Apol8, Apolipoprotein L 8, Mus musculus

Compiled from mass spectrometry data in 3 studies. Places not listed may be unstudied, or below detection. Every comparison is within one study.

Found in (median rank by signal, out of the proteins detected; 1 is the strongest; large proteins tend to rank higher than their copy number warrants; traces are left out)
reticulocytes: #1300 of 2000 (1 study)

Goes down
tibial bone marrow of adult male C57BL/6JCrl mice; adenine-induced chronic kidney disease vs control diet, both vehicle-treated: 1.6x (n=5)
spleen of C57BL/6J mice; 4 weeks vs 1 week of age: 1.7x (n=10)